**Macaca fascicularis SFXN5, Sidoreflexin**

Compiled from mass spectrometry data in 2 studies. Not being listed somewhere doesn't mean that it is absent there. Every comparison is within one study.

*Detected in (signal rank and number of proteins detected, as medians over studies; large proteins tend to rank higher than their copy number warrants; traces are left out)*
* cerebral cortex; no. 1300 of 5300 (1 study)
* spinal cord; no. 1700 of 5200 (1 study)

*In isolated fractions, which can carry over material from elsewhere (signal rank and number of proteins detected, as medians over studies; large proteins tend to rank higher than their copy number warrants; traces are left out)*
* cerebral cortex, synaptosomes; no. 1200 of 7900 (1 study)